== S-adenosylmethionine synthase (MAT1A) in Gallus gallus ==

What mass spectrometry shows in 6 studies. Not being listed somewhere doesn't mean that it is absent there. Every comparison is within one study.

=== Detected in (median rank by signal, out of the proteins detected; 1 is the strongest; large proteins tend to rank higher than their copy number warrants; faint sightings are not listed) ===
skeletal muscle  rank 170 of 1000 (1 study)
liver  rank 300 of 3300 (2 studies, 280 to 330)
chondrogenic micromass culture  rank 610 of 5900 (1 study)
DT40 cells  rank 2600 of 5100 (2 studies, 2500 to 2700)

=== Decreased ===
day 6 vs day 1 of chondrogenic culture [chondrogenic micromass cultures from chicken embryonic limb bud chondroprogenitor cells]: 1.6-fold (n=3)

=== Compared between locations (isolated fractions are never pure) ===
migrasomes (collagen) vs cell body [Gallus gallus embryo cells]: 1.8-fold lower (n=3)
migrasomes (trypsin) vs cell body [Gallus gallus embryo cells]: 1.8-fold lower (n=2)